## Imp3 – U3 small nucleolar ribonucleoprotein protein IMP3, Mus musculus

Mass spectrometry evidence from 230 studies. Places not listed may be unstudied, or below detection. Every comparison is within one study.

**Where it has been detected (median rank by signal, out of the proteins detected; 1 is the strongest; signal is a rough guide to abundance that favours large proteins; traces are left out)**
  pancreatic cancer organoids — #1100 of 5100 (1 study)
  J774A.1 cells — #1200 of 5900 (1 study)
  hematopoietic progenitor cells — #1400 of 6600 (1 study)
  CD8+ T cells — #1400 of 6700 (12 studies, middle half 970 to 2300)
  BMA3.1A7 cells — #1300 of 5500 (1 study)
  retinal progenitor cells — #1400 of 4700 (1 study)
  Pfa1 cells — #1300 of 4100 (1 study)
  BV-2 cells — #1600 of 6200 (3 studies, 1600 to 2100)
  IMG microglial cells — #1900 of 7700 (2 studies)
  cancer-associated fibroblasts — #1600 of 5500 (1 study)
  Neuro-2a cells — #1600 of 5200 (4 studies, 920 to 3000)
  Hepa 1-6 cells — #1800 of 6100 (2 studies, 1700 to 1800)
  gastruloids — #1600 of 5000 (1 study)
  hepatoma cells — #2200 of 8600 (1 study)
  immortalized bone marrow-derived macrophages — #1700 of 5100 (3 studies, 1400 to 2400)
  Th2 cells — #2100 of 7200 (2 studies, 1600 to 2600)
  RAW264.7 cells — #1800 of 5300 (3 studies, 1300 to 2800)
  muscle stem cells — #2000 of 5900 (2 studies, 1400 to 2500)
  activated CD4+ T cells — #1700 of 4600 (2 studies, 1700 to 1800)
  embryonic stem cells — #1800 of 4900 (24 studies, middle half 1500 to 2500)
  T-cell blasts — #1700 of 4100 (1 study)
  testis — #2400 of 8400 (3 studies, 1900 to 5300)
  spermatogonia — #2100 of 5900 (2 studies, 2000 to 2200)
  fetal liver HSPCs — #1700 of 3800 (1 study)
  intestinal organoids — #2000 of 5300 (2 studies, 1600 to 2400)
  small cell lung cancer cells — #2100 of 5700 (1 study)
  bone marrow inflammatory monocytes — #2300 of 6700 (1 study)
  embryo — #2100 of 5700 (1 study)
  MEF cells — #2000 of 5100 (1 study)
  immortalized macrophages — #2000 of 4900 (1 study)
  naive CD8+ T cells — #1900 of 4300 (1 study)
  activated B cells — #2500 of 7800 (2 studies, 1700 to 3300)
  preCFU-E bone marrow progenitors — #1900 of 4400 (1 study)
  CGR8 cells — #2200 of 6000 (1 study)
  Ba/F3 cells — #2000 of 4900 (3 studies, 1900 to 2300)
  cytotoxic T cells — #2400 of 6600 (5 studies, 2200 to 3100)
  pancreatic epithelial cells — #2100 of 5400 (1 study)
  anterior presomitic mesoderm — #2500 of 7500 (1 study)
  AML12 cells — #2200 of 5600 (2 studies)
  LLC cells — #2200 of 5500 (1 study)
  CD4+ T cells — #2500 of 7100 (6 studies, 1800 to 3800)
  somites — #2600 of 7500 (1 study)
  embryonic fibroblasts — #2400 of 6400 (14 studies, middle half 1900 to 2900)
  activated T cells — #1400 of 2300 (1 study)
  lymph node T cells — #2500 of 7000 (1 study)
  Hoxb8 progenitor cells — #2100 of 4800 (1 study)
  T cells — #2500 of 6800 (2 studies, 2000 to 3100)
  NIH-3T3 cells — #2600 of 6800 (3 studies, 2000 to 2900)
  head — #2400 of 5800 (1 study)
  blastocyst — #2100 of 4400 (3 studies, 810 to 2200)
  Y1 cells — #1900 of 3400 (1 study)
  fibroblasts — #2600 of 6400 (2 studies, 2200 to 2900)
  Th17 cells — #2200 of 4600 (2 studies, 1400 to 2900)
  neuroblastoma tumor — #3000 of 8200 (2 studies, 2600 to 3400)
  posterior presomitic mesoderm — #2800 of 7400 (1 study)
  primary myoblasts — #2400 of 5000 (2 studies, 2300 to 2400)
  muscle satellite cells — #1800 of 2700 (1 study)
  mIMCD-3 cells — #2400 of 5100 (2 studies, 1900 to 3000)
  pre-B cells — #1900 of 3100 (1 study)
  spermatocytes — #2900 of 7000 (1 study)
  LM3 cells — #2600 of 5800 (1 study)
  thymus — #3100 of 7900 (2 studies, 2600 to 3600)
  preMegE bone marrow progenitors — #2400 of 4200 (1 study)
  marginal zone B cells — #2600 of 4900 (1 study)
  splenic marginal zone B cells — #2600 of 4900 (1 study)
  spleen — #3400 of 8200 (6 studies, 1700 to 5400)
  GT1-7 cells — #2500 of 4200 (1 study)
  morula — #2500 of 4300 (2 studies, 2100 to 2900)
  intestinal epithelial cells — #3200 of 7300 (1 study)
  kidney medullary cells — #2500 of 4200 (1 study)
  mast cells — #3200 of 6600 (1 study)
  B16-F10 cells — #3400 of 7400 (1 study)
  pluripotent stem cells — #3400 of 7000 (1 study)
  osteoclasts — #2400 of 3400 (1 study)
  small intestine epithelium — #2900 of 4900 (1 study)
  cardiac outflow tract — #3300 of 6200 (1 study)
  C2C12 cells — #3200 of 6100 (2 studies, 3100 to 3400)
  splenic red pulp macrophages — #3300 of 6400 (1 study)
  CLU177 cells — #2700 of 4100 (1 study)
  ML-1 cells — #3500 of 7000 (1 study)
  forebrain excitatory neurons — #2900 of 4700 (1 study)
  B16 cells — #3200 of 5600 (1 study)
  astrocytes — #3500 of 6800 (2 studies, 3300 to 3800)
  lung adenocarcinoma cells — #3200 of 5500 (1 study)
  neural stem cells — #3400 of 6000 (2 studies, 2200 to 4600)
  blood progenitor cells — #4000 of 8300 (1 study)
  kidney — #3900 of 7500 (2 studies, 2700 to 5100)
  cortical neurons — #3500 of 6000 (3 studies, 3000 to 5000)
  stomach — #4100 of 8000 (2 studies, 3200 to 4900)
  microglia — #3900 of 7200 (4 studies, 2900 to 6500)
  hepatocytes — #3900 of 7100 (2 studies, 2900 to 4800)
  spinal cord macrophages — #4200 of 8400 (1 study)
  pancreatic cancer cells — #3900 of 7100 (1 study)
  iKras PDAC cells — #3300 of 5100 (1 study)
  forearm bone — #3700 of 6400 (1 study)
  naive CD4+ T cells — #3100 of 4500 (1 study)
  cultured microglia — #3900 of 7000 (1 study)
  MutuDC cells — #3900 of 6400 (1 study)
  paw skin — #4000 of 6900 (2 studies, 3100 to 5000)
  neocortex — #3500 of 5100 (1 study)
  colon — #4600 of 8800 (3 studies, 1600 to 5200)
  spinal cord stem cell cultures — #3400 of 4900 (1 study)
  ovary — #4400 of 7900 (1 study)
  pancreas — #4300 of 7400 (2 studies, 3900 to 4700)
  colon epithelial cells — #3900 of 6200 (2 studies, 2600 to 5200)
  embryo head — #4300 of 7400 (1 study)
  γδT17 cells — #3900 of 6100 (1 study)
  MH22a cells — #4100 of 6300 (1 study)
  B cells — #4200 of 6800 (2 studies, 4100 to 4300)
  small intestine — #4300 of 6900 (1 study)
  peritoneal macrophages — #4300 of 6800 (1 study)
  ileum — #4100 of 6100 (1 study)
  tenocytes — #4200 of 6200 (1 study)
  N9 microglia — #4200 of 6300 (1 study)
  bone marrow-derived macrophages — #4500 of 7100 (4 studies, 3700 to 5500)
  pelvis — #4300 of 6100 (1 study)
  liver — #5000 of 8000 (6 studies, 3200 to 6700)
  pancreatic islets — #5400 of 8500 (2 studies, 5400 to 5500)
  hippocampal neurons — #5300 of 8000 (1 study)
  intestine — #5300 of 8000 (1 study)
  primary neurons — #5800 of 9200 (1 study)
  MIN6 cells — #5800 of 8300 (1 study)
  kidney glomerulus — #6100 of 8800 (1 study)

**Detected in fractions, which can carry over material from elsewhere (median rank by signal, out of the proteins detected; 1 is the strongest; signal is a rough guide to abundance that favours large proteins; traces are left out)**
  pluripotent stem cells, chromatin — #180 of 5600 (1 study)
  C2C12 cells, nucleus — #580 of 5800 (1 study)
  embryonic stem cells, mitotic chromosomes — #460 of 3100 (1 study)
  embryonic stem cells, chromatin — #670 of 3500 (5 studies, 190 to 920)
  embryonic stem cells, nucleus — #1000 of 6700 (1 study)
  epiblast stem cells, chromatin — #1200 of 4000 (1 study)
  early differentiated embryonic stem cells, chromatin — #1200 of 4200 (1 study)
  brain microvessels, microvascular fragments — #2300 of 9100 (1 study)

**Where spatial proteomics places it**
  nucleus — liver, RAW264.7 cells
  nucleus, non-chromatin — E14TG2a cells

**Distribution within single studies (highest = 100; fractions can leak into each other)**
  blastocyst 100, morula 45, 8-cell embryo 39, 4-cell embryo 20, down to late 2-cell embryo 12
  BV-2 cells 100, cultured microglia 23, microglia 21
  paw skin 100, dorsal root ganglion 37

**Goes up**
  primary B cells from mouse lymph nodes, activated in culture | LPS + IL-4 stimulation vs naive | 4.2× (n=3)
  primary B cells from mouse lymph nodes | activated vs naive | 3.6× (n=3)
  CD19+ B cells sorted from lymph nodes of adult C57BL/6 mice | LPS and IL-4 (24 h) vs naive | 3.9× (n=3)
  splenic CD23+ B cells from mice, purified and stimulated in vitro | TLR9 ligand added vs none, in wild-type B cells stimulated with anti-IgM and anti-CD40 | 1.4× (n=4)
  B cells purified from lymph nodes of adult C57BL/6 mice | anti-CD40 (40 h) vs naive | 2.3× (n=3)
  B cells purified from lymph nodes of adult C57BL/6 mice | anti-CD40 + IL-4 (40 h) vs naive | 3.4× (n=3)
  B cells purified from lymph nodes of adult C57BL/6 mice | anti-IgM (40 h) vs naive | 4.4× (n=3)
  B cells purified from lymph nodes of adult C57BL/6 mice | anti-IgM + anti-CD40 (40 h) vs naive | 4.9× (n=3); this study has 2 more such comparisons
  blastocysts from C57BL/6J female x PWK/PhJ male mice, cultured in vitro from 8-cell embryos vs full-grown oocytes of C57BL/6J female mice | blastocyst vs full-grown oocyte | quantified only in Blastocyst (n=2)
  sorted CD45-intermediate B220-intermediate IgM-negative pro- and pre-B cell precursors from bone marrow of mice | leukemia with homozygous mutant IL7R vs control pro/pre-B cells | 1.9× (n=3)
  primary CD4+ T cells from mice transduced with an empty vector | CD3/CD28 activation for 24 h vs non-stimulated, empty vector | 1.8× (n=4)
  primary CD4+ T cells from mice transduced with an empty vector | CD3/CD28 activation for 48 h vs non-stimulated, empty vector | 1.9× (n=4)
  CD8+ T cells from wild-type mice | CD3/CD28 stimulation for 48 h vs not stimulated, Foxk1 knockout | 1.8× (n=4)
  EpCAM+ colonic epithelial cells sorted from distal colon of C57BL/6 mice | wild-type C. rodentium-attached cells (6 dpi) vs uninfected | 1.7× (n=3)
  EpCAM+ colonic epithelial cells sorted from distal colon of C57BL/6 mice | CRM12 C. rodentium-attached cells (6 dpi) vs uninfected | 2× (n=3)
  mouse embryonic fibroblasts and early iPSC colonies during reprogramming with Yamanaka factors | CYLD-deficient vs wild-type, day 3 of reprogramming | 1.6× (n=3)
  mouse embryonic fibroblasts and early iPSC colonies during reprogramming with Yamanaka factors | CYLD-deficient vs wild-type, day 4 of reprogramming | 2.1× (n=3)
  mouse embryonic fibroblasts and early iPSC colonies during reprogramming with Yamanaka factors | day 3 vs day 0 of reprogramming, wild-type | 1.5× (n=3)
  mouse embryonic fibroblasts and early iPSC colonies during reprogramming with Yamanaka factors | day 3 vs day 0 of reprogramming, CYLD-deficient | 2× (n=3)
  intestinal epithelial cells isolated from the colon of mice | wild-type Citrobacter rodentium infection vs uninfected | 1.9× (n=2)
  mouse oocytes and preimplantation embryos | late 2-cell embryo vs late 1-cell embryo | quantified only in late 2-cell (n=3)
  liver of mice | liver-specific Lonp1 knockout vs wild type | 3.5× (n=3)
  mouse MBEC4 brain microvascular endothelial cells | low arginine vs normal arginine medium, both with DMSO | 1.6× (n=3)
  mouse embryonic fibroblast (MEF) cells | osmotic stress (sucrose 450 mosm/L, 24 h) vs control medium, both Bpgm knockdown | 1.5× (n=5)
  naive CD4+ T cells purified from spleens of mice | 24 h activation with anti-CD3/CD28 vs resting, young mice | 2.4× (n=3)
  cultured NG2-positive pericytes from mouse skin | siRNA knockdown vs negative control siRNA | 1.6× (n=3)

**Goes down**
  brain of C57BL/6J mice | 4 weeks vs 1 week of age | quantified only in 1 week (n=9)
  EpCAM+ colonic epithelial cells sorted from distal colon of C57BL/6 mice | C. rodentium-attached vs non-attached cells, wild-type infection at 6 dpi | 2.1× (n=3)
  EpCAM+ colonic epithelial cells sorted from distal colon of C57BL/6 mice | C. rodentium-attached vs non-attached cells, CRM12 infection at 6 dpi | 1.5× (n=3)
  cultured dorsal root ganglion explants of adult wild-type mice | oxaliplatin (50 uM, 48 h) vs vehicle | 2.2× (n=4)
  cultured dorsal root ganglion explants of adult wild-type mice | oxaliplatin (25 uM, 48 h) vs vehicle | 1.9× (n=4)
  chromatin purified by SPACE from 46C mouse embryonic stem cells | 2i + LIF medium vs serum + LIF medium | 1.6× (n=2)
  mouse EPP2 pancreatic cancer cells with doxycycline-induced Cas9 | Ctu1 knockout vs control, both with 50 nM rapamycin | 1.8× (n=5)
  mouse EPP2 pancreatic cancer cells with doxycycline-induced Cas9 | Elp3 knockout vs control, both with 50 nM rapamycin | 1.7× (n=5)
  neutrophils differentiated from mouse Hoxb8 cells for 4 days vs mouse Hoxb8 cell-derived progenitors, before differentiation | day 4 neutrophils vs day 0 progenitors, control cells | 3.5× (n=3)
  mini-gut organoids grown from mouse Lgr5+ intestinal stem cells in Matrigel | differentiated enterocyte-like state (Wnt inhibition with IWP-2) vs crypt-like state (Wnt stimulation with CHIR99021) | 3.1× (n=3)
  mini-gut organoids grown in Matrigel from mouse Lgr5+ intestinal stem cells | differentiated (Wnt inhibition, IWP-2) vs crypt-like (Wnt stimulation, CHIR99021) | 3× (n=3)
  kidney of C57BL/6J mice | 4 weeks vs 1 week of age | 2.3× (n=10)
  cultured primary mouse mast cells | IgE and IL-4 vs untreated | 1.6× (n=4)
  cultured primary mouse mast cells | IgE and IL-33 vs untreated | 2.2× (n=4)
  cultured primary mouse mast cells | IL-4 and IL-33 vs untreated | 2.1× (n=4)
  cultured primary mouse mast cells | IgE, IL-4 and IL-33 vs untreated | 3× (n=4)
  phagosomes isolated from RAW264.7 mouse macrophages | IFN-γ activation vs resting | 1.8× (n=3)

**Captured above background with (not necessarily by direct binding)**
  mitotic lysate pellet of metaphase-arrested mouse E14Tg2a embryonic stem cells | flow-sorted mitotic chromosomes vs mitotic lysate pellet | 6.5× (n=3)
  EU-RNA click-chemistry pull-downs from mouse embryonic stem cells | EU-labelled vs no-EU control, 0 h of NANOG degradation | quantified only in EU 0 h (n=3)
  EU-RNA click-chemistry pull-downs from mouse embryonic stem cells | EU-labelled vs no-EU control, 6 h of NANOG degradation | quantified only in EU 6 h (n=3)

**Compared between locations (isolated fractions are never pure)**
  Mus musculus | brain capillary fraction vs whole brain lysate | 4.2× higher (n=4)
  Mus musculus | villi vs crypts, both pair-fed | 2.7× lower (n=7)
  mouse neural stem cells | nucleus vs whole cell input | 2× higher (n=4)
  Mus musculus | pDC vs cDC1 | 2× lower (n=4)
  Mus musculus | pDC vs cDC2 | 1.6× lower (n=4)
  Mus musculus T-cell blasts | TIS vs parental cell lysate | 2.8× higher (n=3)
  Mus musculus T-cell blasts | exosomes vs parental cell lysate | 2.5× lower (n=3)